Lipoprotein (PP_2462) in Pseudomonas putida

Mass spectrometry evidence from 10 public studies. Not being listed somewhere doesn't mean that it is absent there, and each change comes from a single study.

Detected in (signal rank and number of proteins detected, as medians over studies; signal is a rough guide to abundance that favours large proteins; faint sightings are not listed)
• cultured cells — no. 1100 of 2100 (10 studies, middle half 970 to 1200)

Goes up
• isoprenol vs no isoprenol, in Pseudomonas putida KT2440 strain HGL0496 cultured in M9 glucose medium: 2.6-fold (n=3)
• isoprenol vs no isoprenol, in Pseudomonas putida KT2440 strain HGL0500 cultured in M9 glucose medium: 2.1-fold (n=3)
• isoprenol vs no isoprenol, in Pseudomonas putida KT2440 strain HGL0638 cultured in M9 glucose medium: 2-fold (n=3)
• isoprenol vs no isoprenol, in Pseudomonas putida KT2440 strain HGL0640 cultured in M9 glucose medium: 1.7-fold (n=3)
• 0.2 mM NaF vs no NaF in crcB deletion, in Pseudomonas putida KT2440 cells in early exponential growth: 1.7-fold (n=3)

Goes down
• 50 uM PQQ vs DMSO, start-phase culture, in Pseudomonas putida KT2440 cells: 1.7-fold (n=4)